# Protein content of human U2OS osteosarcoma cells expressing bioPROTAC constructs (1 to 447 of 7600)

U2OS is a human osteosarcoma cell line widely used in cell biology. The cells were engineered to express bioPROTACs, fusion proteins that link a ubiquitin-conjugating (E2) enzyme or an E3 ubiquitin ligase to a domain that binds a chosen target. The fusion brings the ubiquitination machinery to that protein so it is sent for degradation. This page pools whole-cell lysates from all construct conditions to show the overall protein make-up of these cells.

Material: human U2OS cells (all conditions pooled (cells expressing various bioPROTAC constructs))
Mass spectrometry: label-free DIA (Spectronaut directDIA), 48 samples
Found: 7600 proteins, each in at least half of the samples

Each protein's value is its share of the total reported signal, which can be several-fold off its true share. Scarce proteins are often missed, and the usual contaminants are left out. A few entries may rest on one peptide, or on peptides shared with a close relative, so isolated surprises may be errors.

rank	symbol	protein_name	abundance (%)
1	H2AC4/H2AC11/H2AC7/…	Histone H2A type 1-B/E	2.1
2	HSP90AB1	Heat shock protein HSP 90-beta	2.1
3	ACTB	Actin, cytoplasmic 1	1.9
4	PKM	Pyruvate kinase PKM	1.9
5	VIM	Vimentin	1.6
6	EEF1A1	Elongation factor 1-alpha 1	1.5
7	H1-4	Histone H1.4	1.3
8	GAPDH	Glyceraldehyde-3-phosphate dehydrogenase	1.2
9	PPIA	Peptidyl-prolyl cis-trans isomerase A	1
10	TUBB4B	Tubulin beta-4B chain	1
11	PRDX1	Peroxiredoxin-1	0.88
12	HSPA8	Heat shock cognate 71 kDa protein	0.87
13	TUBA1B	Tubulin alpha-1B chain	0.81
14	ANXA2	Annexin A2	0.81
15	LGALS1	Galectin-1	0.8
16	HSPA1A/HSPA1B	Heat shock 70 kDa protein 1A	0.79
17	H3C1/H3-3A/H3-4/…	Histone H3.1	0.78
18	H4C1	Histone H4	0.75
19	ACTC1/ACTA1	Actin, alpha cardiac muscle 1	0.74
20	NCL	Nucleolin	0.61
21	RPS27A	Ubiquitin-ribosomal protein eS31 fusion protein	0.58
22	HSPE1	10 kDa heat shock protein, mitochondrial	0.49
23	LDHA	L-lactate dehydrogenase A chain	0.47
24	EEF1D	Elongation factor 1-delta	0.45
25	RPS25	Small ribosomal subunit protein eS25	0.45
26	ANXA5	Annexin A5	0.42
27	HSPD1	60 kDa heat shock protein, mitochondrial	0.41
28	PLEC	Plectin	0.4
29	LDHB	L-lactate dehydrogenase B chain	0.4
30	HNRNPA2B1	Heterogeneous nuclear ribonucleoproteins A2/B1	0.38
31	ENO1	Alpha-enolase	0.36
32	RPS19	Small ribosomal subunit protein eS19	0.35
33	TUBB	Tubulin beta chain	0.34
34	KRT8	Keratin, type II cytoskeletal 8	0.33
35	RAN	GTP-binding nuclear protein Ran	0.33
36	P4HB	Protein disulfide-isomerase	0.33
37	NPM1	Nucleophosmin	0.32
38	ATP5F1A	ATP synthase F(1) complex subunit alpha, mitochondrial	0.31
39	H2BC12/H2BC12L/H2BC5/…	Histone H2B type 1-K	0.3
40	PGK1	Phosphoglycerate kinase 1	0.29
41	PPIB	Peptidyl-prolyl cis-trans isomerase B	0.28
42	MYL6	Myosin light polypeptide 6	0.27
43	RPL4	Large ribosomal subunit protein uL4	0.27
44	LMNA	Prelamin-A/C	0.27
45	TAGLN2	Transgelin-2	0.26
46	EEF2	Elongation factor 2	0.26
47	HNRNPC	Heterogeneous nuclear ribonucleoproteins C1/C2	0.26
48	NME2	Nucleoside diphosphate kinase B	0.26
49	FLNA	Filamin-A	0.26
50	TPI1	Triosephosphate isomerase	0.26
51	HSPB1	Heat shock protein beta-1	0.25
52	EIF4A1	Eukaryotic initiation factor 4A-I	0.25
53	HNRNPK	Heterogeneous nuclear ribonucleoprotein K	0.25
54	RPLP2	Large ribosomal subunit protein P2	0.25
55	RPS18	Small ribosomal subunit protein uS13	0.25
56	RPS12	Small ribosomal subunit protein eS12	0.24
57	CALM1/CALM2/CALM3	Calmodulin-1	0.24
58	RPS9	Small ribosomal subunit protein uS4	0.23
59	ANXA1	Annexin A1	0.23
60	RPL26	Large ribosomal subunit protein uL24	0.23
61	EEF1B2	Elongation factor 1-beta	0.22
62	SRSF2	Serine/arginine-rich splicing factor 2	0.22
63	MIF	Macrophage migration inhibitory factor	0.21
64	SLC25A6	ADP/ATP translocase 3	0.21
65	PRDX6	Peroxiredoxin-6	0.21
66	HNRNPA1	Heterogeneous nuclear ribonucleoprotein A1	0.21
67	HNRNPU	Heterogeneous nuclear ribonucleoprotein U	0.2
68	HSP90AA1	Heat shock protein HSP 90-alpha	0.2
69	RPL27A	Large ribosomal subunit protein uL15	0.2
70	MYH9	Myosin-9	0.2
71	HSP90B1	Endoplasmin	0.2
72	ANP32A	Acidic leucine-rich nuclear phosphoprotein 32 family member A	0.2
73	ALDOA	Fructose-bisphosphate aldolase A	0.2
74	NONO	Non-POU domain-containing octamer-binding protein	0.2
75	HSPA5	Endoplasmic reticulum chaperone BiP	0.2
76	PFN1	Profilin-1	0.19
77	CFL1	Cofilin-1	0.19
78	RPL7A	Large ribosomal subunit protein eL8	0.19
79	RPL12	Large ribosomal subunit protein uL11	0.19
80	RPS27L	Ribosomal protein eS27-like	0.19
81	SFN	14-3-3 protein sigma	0.19
82	KRT18	Keratin, type I cytoskeletal 18	0.18
83	FLNC	Filamin-C	0.17
84	SRSF3	Serine/arginine-rich splicing factor 3	0.17
85	RPS20	Small ribosomal subunit protein uS10	0.17
86	HNRNPL	Heterogeneous nuclear ribonucleoprotein L	0.17
87	FAM50A	Protein FAM50A	0.16
88	STIP1	Stress-induced-phosphoprotein 1	0.16
89	MT1G	Metallothionein-1G	0.16
90	SRSF4	Serine/arginine-rich splicing factor 4	0.16
91	S100A10	Protein S100-A10	0.16
92	FSCN1	Fascin	0.16
93	RPS2	Small ribosomal subunit protein uS5	0.15
94	PARK7	Parkinson disease protein 7	0.15
95	DHRS2	Dehydrogenase/reductase SDR family member 2, mitochondrial	0.15
96	FAU	Ubiquitin-like FUBI-ribosomal protein eS30 fusion protein	0.15
97	RANBP1	Ran-specific GTPase-activating protein	0.15
98	PCNA	Proliferating cell nuclear antigen	0.15
99	AHNAK	Neuroblast differentiation-associated protein AHNAK	0.15
100	TXN	Thioredoxin	0.15
101	NASP	Nuclear autoantigenic sperm protein	0.15
102	ST13	Hsc70-interacting protein	0.15
103	MYL12B/MYL12A	Myosin regulatory light chain 12B	0.14
104	RPS3	Small ribosomal subunit protein uS3	0.14
105	SRSF1	Serine/arginine-rich splicing factor 1	0.14
106	MSN	Moesin	0.14
107	MCM3AP	Germinal-center associated nuclear protein	0.14
108	WDR1	WD repeat-containing protein 1	0.14
109	DDX5	Probable ATP-dependent RNA helicase DDX5	0.14
110	MYH11	Myosin-11	0.14
111	RDX	Radixin	0.14
112	TUBB6	Tubulin beta-6 chain	0.14
113	PDIA3	Protein disulfide-isomerase A3	0.14
114	GARS1	Glycine--tRNA ligase	0.13
115	PPA1	Inorganic pyrophosphatase	0.13
116	IL18	Interleukin-18	0.13
117	SOD1	Superoxide dismutase [Cu-Zn]	0.13
118	ACTN1	Alpha-actinin-1	0.13
119	AHCY	Adenosylhomocysteinase	0.13
120	CCT8	T-complex protein 1 subunit theta	0.13
121	EEF1G	Elongation factor 1-gamma	0.13
122	H2BC11/H2BC17/H2BC3/…	Histone H2B type 1-J	0.13
123	RPL7	Large ribosomal subunit protein uL30	0.13
124	LRRC59	Leucine-rich repeat-containing protein 59	0.13
125	RPS11	Small ribosomal subunit protein uS17	0.13
126	CLIC1	Chloride intracellular channel protein 1	0.13
127	CAPNS1	Calpain small subunit 1	0.12
128	RPS4X	Small ribosomal subunit protein eS4, X isoform	0.12
129	RPL9	Large ribosomal subunit protein uL6	0.12
130	FKBP4	Peptidyl-prolyl cis-trans isomerase FKBP4	0.12
131	RPL15	Large ribosomal subunit protein eL15	0.12
132	TMA7	Translation machinery-associated protein 7	0.12
133	MED6	Mediator of RNA polymerase II transcription subunit 6	0.12
134	RPLP0	Large ribosomal subunit protein uL10	0.12
135	ATP5F1B	ATP synthase F(1) complex subunit beta, mitochondrial	0.12
136	RBBP4	Histone-binding protein RBBP4	0.12
137	BANF1	Barrier-to-autointegration factor	0.12
138	CSE1L	Exportin-2	0.12
139	CLTC	Clathrin heavy chain 1	0.12
140	RAB17	Ras-related protein Rab-17	0.12
141	ANP32B	Acidic leucine-rich nuclear phosphoprotein 32 family member B	0.12
142	DHX9	ATP-dependent RNA helicase A	0.11
143	CCT6A	T-complex protein 1 subunit zeta	0.11
144	ANXA13	Annexin A13	0.11
145	CALR	Calreticulin	0.11
146	STMN1	Stathmin	0.11
147	SYNCRIP	Heterogeneous nuclear ribonucleoprotein Q	0.11
148	CLTA	Clathrin light chain A	0.11
149	ACTBL2	Beta-actin-like protein 2	0.11
150	TCP1	T-complex protein 1 subunit alpha	0.11
151	RPS21	Small ribosomal subunit protein eS21	0.11
152	HSPA9	Stress-70 protein, mitochondrial	0.11
153	CCT7	T-complex protein 1 subunit eta	0.1
154	MTHFD1	C-1-tetrahydrofolate synthase, cytoplasmic	0.1
155	XRCC5	X-ray repair cross-complementing protein 5	0.1
156	RPL6	Large ribosomal subunit protein eL6	0.1
157	PDIA6	Protein disulfide-isomerase A6	0.1
158	LASP1	LIM and SH3 domain protein 1	0.1
159	PHB1	Prohibitin 1	0.1
160	LMNB1	Lamin-B1	0.1
161	YWHAZ	14-3-3 protein zeta/delta	0.1
162	RPL10A	Large ribosomal subunit protein uL1	0.099
163	HNRNPDL	Heterogeneous nuclear ribonucleoprotein D-like	0.098
164	SRSF7	Serine/arginine-rich splicing factor 7	0.097
165	HNRNPH1	Heterogeneous nuclear ribonucleoprotein H	0.097
166	PABPC1	Polyadenylate-binding protein 1	0.097
167	CAPZA1	F-actin-capping protein subunit alpha-1	0.096
168	TMSB10	Thymosin beta-10	0.096
169	HMGB1	High mobility group protein B1	0.096
170	CCT3	T-complex protein 1 subunit gamma	0.096
171	HDGF	Hepatoma-derived growth factor	0.094
172	SERBP1	SERPINE1 mRNA-binding protein 1	0.094
173	PRDX5	Peroxiredoxin-5, mitochondrial	0.093
174	G6PD	Glucose-6-phosphate 1-dehydrogenase	0.093
175	LMNB2	Lamin-B2	0.093
176	PEBP1	Phosphatidylethanolamine-binding protein 1	0.092
177	RPL18	Large ribosomal subunit protein eL18	0.091
178	RPS15A	Small ribosomal subunit protein uS8	0.091
179	KPNA2	Importin subunit alpha-1	0.091
180	CS	Citrate synthase, mitochondrial	0.091
181	GNB2	Guanine nucleotide-binding protein G(I)/G(S)/G(T) subunit beta-2	0.091
182	GDI2	Rab GDP dissociation inhibitor beta	0.089
183	ITGB1	Integrin beta-1	0.089
184	TPM2	Tropomyosin beta chain	0.089
185	CCT2	T-complex protein 1 subunit beta	0.088
186	FUS	RNA-binding protein FUS	0.088
187	RPS3A	Small ribosomal subunit protein eS1	0.087
188	RPL23A	Large ribosomal subunit protein uL23	0.087
189	U2AF1	Splicing factor U2AF 35 kDa subunit	0.086
190	RPS16	Small ribosomal subunit protein uS9	0.086
191	CDK11B	Cyclin-dependent kinase 11B	0.085
192	FUBP1	Far upstream element-binding protein 1	0.084
193	CNN2	Calponin-2	0.084
194	KPNB1	Importin subunit beta-1	0.084
195	RPSA	Small ribosomal subunit protein uS2	0.084
196	EIF2S1	Eukaryotic translation initiation factor 2 subunit 1	0.083
197	TPM1	Tropomyosin alpha-1 chain	0.083
198	HSPH1	Heat shock protein 105 kDa	0.083
199	CTSB	Cathepsin B	0.082
200	RPL13A	Large ribosomal subunit protein uL13	0.082
201	RCN1	Reticulocalbin-1	0.082
202	PRKCSH	Glucosidase 2 subunit beta	0.082
203	RPS28	Small ribosomal subunit protein eS28	0.082
204	FABP5	Fatty acid-binding protein 5	0.082
205	ILF3	Interleukin enhancer-binding factor 3	0.082
206	RPS7	Small ribosomal subunit protein eS7	0.081
207	EIF5A	Eukaryotic translation initiation factor 5A-1	0.081
208	RPL34	Large ribosomal subunit protein eL34	0.081
209	GSTP1	Glutathione S-transferase P	0.081
210	UBE2N	Ubiquitin-conjugating enzyme E2 N	0.08
211	ASNS	Asparagine synthetase [glutamine-hydrolyzing]	0.08
212	PHB2	Prohibitin-2	0.079
213	RACK1	Small ribosomal subunit protein RACK1	0.079
214	VCP	Transitional endoplasmic reticulum ATPase	0.079
215	HNRNPM	Heterogeneous nuclear ribonucleoprotein M	0.079
216	LRPPRC	Leucine-rich PPR motif-containing protein, mitochondrial	0.078
217	YWHAQ	14-3-3 protein theta	0.078
218	YWHAB	14-3-3 protein beta/alpha	0.078
219	AK2	Adenylate kinase 2, mitochondrial	0.078
220	RPL10	Large ribosomal subunit protein uL16	0.077
221	MAPRE1	Microtubule-associated protein RP/EB family member 1	0.076
222	APEX1	DNA repair nuclease/redox regulator APEX1	0.076
223	CCT5	T-complex protein 1 subunit epsilon	0.076
224	SLC3A2	Amino acid transporter heavy chain SLC3A2	0.076
225	SRI	Sorcin	0.075
226	DDX21	Nucleolar RNA helicase 2	0.075
227	PCBP1	Poly(rC)-binding protein 1	0.073
228	HNRNPF	Heterogeneous nuclear ribonucleoprotein F	0.073
229	HMGB2	High mobility group protein B2	0.072
230	RPL11	Large ribosomal subunit protein uL5	0.072
231	FLNB	Filamin-B	0.072
232	ERP29	Endoplasmic reticulum resident protein 29	0.071
233	RPL27	Large ribosomal subunit protein eL27	0.071
234	NUDC	Nuclear migration protein nudC	0.071
235	PRKDC	DNA-dependent protein kinase catalytic subunit	0.07
236	RAC1	Ras-related C3 botulinum toxin substrate 1	0.07
237	CKAP4	Cytoskeleton-associated protein 4	0.07
238	SET	Protein SET	0.07
239	SUMO3	Small ubiquitin-related modifier 3	0.069
240	RPS13	Small ribosomal subunit protein uS15	0.069
241	EDF1	Endothelial differentiation-related factor 1	0.068
242	S100A11	Protein S100-A11	0.068
243	CDV3	Protein CDV3 homolog	0.068
244	HADHB	Trifunctional enzyme subunit beta, mitochondrial	0.068
245	RASSF7	Ras association domain-containing protein 7	0.068
246	IMPDH2	Inosine-5'-monophosphate dehydrogenase 2	0.067
247	CNBP	CCHC-type zinc finger nucleic acid binding protein	0.067
248	SUB1	Activated RNA polymerase II transcriptional coactivator p15	0.066
249	UBA1	Ubiquitin-like modifier-activating enzyme 1	0.065
250	FASN	Fatty acid synthase	0.065
251	RPS8	Small ribosomal subunit protein eS8	0.065
252	TUFM	Elongation factor Tu, mitochondrial	0.064
253	TBCA	Tubulin-specific chaperone A	0.064
254	RPL17	Large ribosomal subunit protein uL22	0.064
255	DNAJA1	DnaJ homolog subfamily A member 1	0.063
256	SIPA1	Signal-induced proliferation-associated protein 1	0.063
257	TARS1	Threonine--tRNA ligase 1, cytoplasmic	0.063
258	XRCC6	X-ray repair cross-complementing protein 6	0.063
259	LAMP1	Lysosome-associated membrane glycoprotein 1	0.062
260	PTMS	Parathymosin	0.062
261	ACTN4	Alpha-actinin-4	0.062
262	TMX1	Thioredoxin-related transmembrane protein 1	0.062
263	GLO1	Lactoylglutathione lyase	0.062
264	YWHAE	14-3-3 protein epsilon	0.061
265	RPL21	Large ribosomal subunit protein eL21	0.061
266	G3BP2	Ras GTPase-activating protein-binding protein 2	0.061
267	EWSR1	RNA-binding protein EWS	0.061
268	RPN1	Dolichyl-diphosphooligosaccharide--protein glycosyltransferase subunit 1	0.061
269	RPL36	Large ribosomal subunit protein eL36	0.061
270	PGRMC2	Membrane-associated progesterone receptor component 2	0.06
271	PPP1CA	Serine/threonine-protein phosphatase PP1-alpha catalytic subunit	0.06
272	PPP2R1A	Serine/threonine-protein phosphatase 2A 65 kDa regulatory subunit A alpha isoform	0.06
273	NES	Nestin	0.06
274	GOT2	Aspartate aminotransferase, mitochondrial	0.06
275	PAICS	Bifunctional phosphoribosylaminoimidazole carboxylase/phosphoribosylaminoimidazole succinocarboxamide synthetase	0.059
276	NAP1L4	Nucleosome assembly protein 1-like 4	0.059
277	ATP5PD	ATP synthase peripheral stalk subunit d, mitochondrial	0.059
278	YARS1	Tyrosine--tRNA ligase, cytoplasmic	0.059
279	CCDC160	Coiled-coil domain-containing protein 160	0.059
280	TXNDC5	Thioredoxin domain-containing protein 5	0.059
281	CALU	Calumenin	0.058
282	UBE2V2	Ubiquitin-conjugating enzyme E2 variant 2	0.058
283	RPL24	Large ribosomal subunit protein eL24	0.058
284	TLN1	Talin-1	0.057
285	MAGEA4	Melanoma-associated antigen 4	0.057
286	HNRNPR	Heterogeneous nuclear ribonucleoprotein R	0.057
287	PSMA1	Proteasome subunit alpha type-1	0.057
288	ATIC	Bifunctional purine biosynthesis protein ATIC	0.056
289	MAPK1	Mitogen-activated protein kinase 1	0.056
290	S100A6	Protein S100-A6	0.056
291	SKP1	S-phase kinase-associated protein 1	0.056
292	RHOA	Transforming protein RhoA	0.055
293	PDLIM4	PDZ and LIM domain protein 4	0.055
294	VCL	Vinculin	0.055
295	RPL13	Large ribosomal subunit protein eL13	0.055
296	RPL19	Large ribosomal subunit protein eL19	0.055
297	PPM1G	Protein phosphatase 1G	0.055
298	REXO2	Oligoribonuclease, mitochondrial	0.055
299	SPTAN1	Spectrin alpha chain, non-erythrocytic 1	0.055
300	EFTUD2	116 kDa U5 small nuclear ribonucleoprotein component	0.054
301	UBE2D3/UBE2D2	Ubiquitin-conjugating enzyme E2 D3	0.053
302	EIF3B	Eukaryotic translation initiation factor 3 subunit B	0.053
303	PFDN2	Prefoldin subunit 2	0.053
304	SSB	Lupus La protein	0.053
305	KHDRBS1	KH domain-containing, RNA-binding, signal transduction-associated protein 1	0.053
306	TYMS	Thymidylate synthase	0.053
307	COX5A	Cytochrome c oxidase subunit 5A, mitochondrial	0.052
308	MYL6B	Myosin light chain 6B	0.052
309	RBM8A	RNA-binding protein 8A	0.052
310	COTL1	Coactosin-like protein	0.051
311	CCT4	T-complex protein 1 subunit delta	0.051
312	MCM3	DNA replication licensing factor MCM3	0.051
313	AHSA1	Activator of 90 kDa heat shock protein ATPase homolog 1	0.051
314	DDX39B	Spliceosome RNA helicase DDX39B	0.051
315	PAGE2B/PAGE2	Putative G antigen family E member 3	0.051
316	G3BP1	Ras GTPase-activating protein-binding protein 1	0.05
317	PGRMC1	Membrane-associated progesterone receptor component 1	0.05
318	CAPRIN1	Caprin-1	0.05
319	RPL38	Large ribosomal subunit protein eL38	0.05
320	ANXA6	Annexin A6	0.05
321	PA2G4	Proliferation-associated protein 2G4	0.05
322	RPS27	Small ribosomal subunit protein eS27	0.05
323	DPY30	Protein dpy-30 homolog	0.049
324	RPL5	Large ribosomal subunit protein uL18	0.049
325	RAD23B	UV excision repair protein RAD23 homolog B	0.049
326	TPD52L2	Tumor protein D54	0.049
327	NACA	Nascent polypeptide-associated complex subunit alpha, muscle-specific form	0.049
328	PCBP2	Poly(rC)-binding protein 2	0.049
329	HADHA	Trifunctional enzyme subunit alpha, mitochondrial	0.049
330	HNRNPH3	Heterogeneous nuclear ribonucleoprotein H3	0.049
331	HK1	Hexokinase-1	0.049
332	EIF4B	Eukaryotic translation initiation factor 4B	0.048
333	BAG2	BAG family molecular chaperone regulator 2	0.048
334	UBE2I	SUMO-conjugating enzyme UBC9	0.048
335	RPL35A	Large ribosomal subunit protein eL33	0.048
336	RPL10L	Ribosomal protein uL16-like	0.048
337	RCC1	Regulator of chromosome condensation	0.048
338	TADA1	Transcriptional adapter 1	0.048
339	PGD	6-phosphogluconate dehydrogenase, decarboxylating	0.048
340	EPRS1	Bifunctional glutamate/proline--tRNA ligase	0.047
341	UQCRC1	Cytochrome b-c1 complex subunit 1, mitochondrial	0.047
342	MT1L	Metallothionein-1L	0.047
343	GANAB	Neutral alpha-glucosidase AB	0.046
344	CTPS1	CTP synthase 1	0.046
345	TPM3	Tropomyosin alpha-3 chain	0.046
346	EIF4G1	Eukaryotic translation initiation factor 4 gamma 1	0.046
347	CSDE1	Cold shock domain-containing protein E1	0.046
348	COX5B	Cytochrome c oxidase subunit 5B, mitochondrial	0.046
349	PSMD2	26S proteasome non-ATPase regulatory subunit 2	0.046
350	CAPN2	Calpain-2 catalytic subunit	0.046
351	CLIC4	Chloride intracellular channel protein 4	0.046
352	TPM4	Tropomyosin alpha-4 chain	0.045
353	DDX3X	ATP-dependent RNA helicase DDX3X	0.045
354	PHGDH	D-3-phosphoglycerate dehydrogenase	0.045
355	PSMC2	26S proteasome regulatory subunit 7	0.045
356	HNRNPA3	Heterogeneous nuclear ribonucleoprotein A3	0.045
357	SSR1	Translocon-associated protein subunit alpha	0.045
358	DDX1	ATP-dependent RNA helicase DDX1	0.045
359	SPG11	Spatacsin	0.045
360	PARP1	Poly [ADP-ribose] polymerase 1	0.045
361	RBM14	RNA-binding protein 14	0.044
362	HNRNPD	Heterogeneous nuclear ribonucleoprotein D0	0.044
363	DUT	Deoxyuridine 5'-triphosphate nucleotidohydrolase, mitochondrial	0.044
364	HMGCS1	Hydroxymethylglutaryl-CoA synthase, cytoplasmic	0.044
365	MDH1	Malate dehydrogenase, cytoplasmic	0.044
366	RUVBL2	RuvB-like 2	0.044
367	VWDE	von Willebrand factor D and EGF domain-containing protein	0.044
368	RPL22	Large ribosomal subunit protein eL22	0.043
369	FKBP3	Peptidyl-prolyl cis-trans isomerase FKBP3	0.043
370	PPP2CB	Serine/threonine-protein phosphatase 2A catalytic subunit beta isoform	0.043
371	CAP1	Adenylyl cyclase-associated protein 1	0.043
372	SF3B2	Splicing factor 3B subunit 2	0.043
373	NOA1	Nitric oxide-associated protein 1	0.042
374	VAPA	Vesicle-associated membrane protein-associated protein A	0.042
375	SRSF9	Serine/arginine-rich splicing factor 9	0.042
376	GSN	Gelsolin	0.042
377	RANGAP1	Ran GTPase-activating protein 1	0.041
378	PAFAH1B3	Platelet-activating factor acetylhydrolase IB subunit alpha1	0.041
379	API5	Apoptosis inhibitor 5	0.041
380	SCRN1	Secernin-1	0.041
381	CANX	Calnexin	0.041
382	PSMC3	26S proteasome regulatory subunit 6A	0.041
383	PSME1	Proteasome activator complex subunit 1	0.041
384	IQGAP1	Ras GTPase-activating-like protein IQGAP1	0.04
385	EZR	Ezrin	0.04
386	RPS6	Small ribosomal subunit protein eS6	0.04
387	H2AZ1/H2AZ2	Histone H2A.Z	0.04
388	CAPZB	F-actin-capping protein subunit beta	0.04
389	VAPB	Vesicle-associated membrane protein-associated protein B/C	0.04
390	TAGLN	Transgelin	0.04
391	APMAP	Adipocyte plasma membrane-associated protein	0.039
392	NUTF2	Nuclear transport factor 2	0.039
393	PSMA7	Proteasome subunit alpha type-7	0.039
394	MATR3	Matrin-3	0.039
395	RSL1D1	Ribosomal L1 domain-containing protein 1	0.039
396	SF3A3	Splicing factor 3A subunit 3	0.039
397	LMAN2	Vesicular integral-membrane protein VIP36	0.039
398	EIF6	Eukaryotic translation initiation factor 6	0.038
399	VDAC2	Non-selective voltage-gated ion channel VDAC2	0.038
400	MDH2	Malate dehydrogenase, mitochondrial	0.038
401	DDB1	DNA damage-binding protein 1	0.038
402	KHSRP	Far upstream element-binding protein 2	0.038
403	S100A2	Protein S100-A2	0.038
404	CALB2	Calretinin	0.038
405	PFDN6	Prefoldin subunit 6	0.038
406	RAB11B	Ras-related protein Rab-11B	0.038
407	LINC03122	Uncharacterized protein encoded by LINC03122	0.038
408	COQ6	Ubiquinone biosynthesis monooxygenase COQ6, mitochondrial	0.037
409	TOMM34	Mitochondrial import receptor subunit TOM34	0.037
410	TFRC	Transferrin receptor protein 1	0.037
411	HINT1	Adenosine 5'-monophosphoramidase HINT1	0.037
412	COX6C	Cytochrome c oxidase subunit 6C	0.037
413	TXLNA	Alpha-taxilin	0.037
414	PABPC4	Polyadenylate-binding protein 4	0.037
415	SNRNP70	U1 small nuclear ribonucleoprotein 70 kDa	0.037
416	EIF3C	Eukaryotic translation initiation factor 3 subunit C	0.037
417	NAMPT	Nicotinamide phosphoribosyltransferase	0.037
418	EIF3D	Eukaryotic translation initiation factor 3 subunit D	0.037
419	TXNDC17	Thioredoxin domain-containing protein 17	0.037
420	EIF5	Eukaryotic translation initiation factor 5	0.036
421	DYNC1H1	Cytoplasmic dynein 1 heavy chain 1	0.036
422	TXNDC12	Thioredoxin domain-containing protein 12	0.036
423	MT-CO2	Cytochrome c oxidase subunit 2	0.036
424	SND1	Staphylococcal nuclease domain-containing protein 1	0.036
425	SHMT2	Serine hydroxymethyltransferase, mitochondrial	0.036
426	RARS1	Arginine--tRNA ligase, cytoplasmic	0.036
427	PDAP1	28 kDa heat- and acid-stable phosphoprotein	0.036
428	KIF5B	Kinesin-1 heavy chain	0.036
429	RPS14	Small ribosomal subunit protein uS11	0.036
430	TMED9	Transmembrane emp24 domain-containing protein 9	0.036
431	NNMT	Nicotinamide N-methyltransferase	0.036
432	DNAJA2	DnaJ homolog subfamily A member 2	0.036
433	TCEA1	Transcription elongation factor A protein 1	0.036
434	BCAP31	B-cell receptor-associated protein 31	0.036
435	ELOB	Elongin-B	0.035
436	FXR1	RNA-binding protein FXR1	0.035
437	GLS	Glutaminase kidney isoform, mitochondrial	0.035
438	IPO5	Importin-5	0.035
439	EIF3F	Eukaryotic translation initiation factor 3 subunit F	0.035
440	LRRC40	Leucine-rich repeat-containing protein 40	0.035
441	UBA2	SUMO-activating enzyme subunit 2	0.035
442	TNPO1	Transportin-1	0.035
443	SEC61B	Protein transport protein Sec61 subunit beta	0.035
444	ALCAM	CD166 antigen	0.035
445	PSMD4	26S proteasome non-ATPase regulatory subunit 4	0.035
446	BZW1	eIF5-mimic protein 2	0.035
447	PRPF40A	Pre-mRNA-processing factor 40 homolog A	0.035

The most abundant proteins are the usual core of a cultured cell: glycolytic enzymes (PKM, GAPDH, ENO1, PGK1, LDHA), chaperones (HSP90AB1, HSPA8, HSPD1), histones, translation factors and cytoskeletal proteins. High vimentin fits the mesenchymal origin of this bone tumour line. Because samples from every construct were pooled, any protein targeted for degradation, or made from an introduced construct, may be at an unrepresentative level.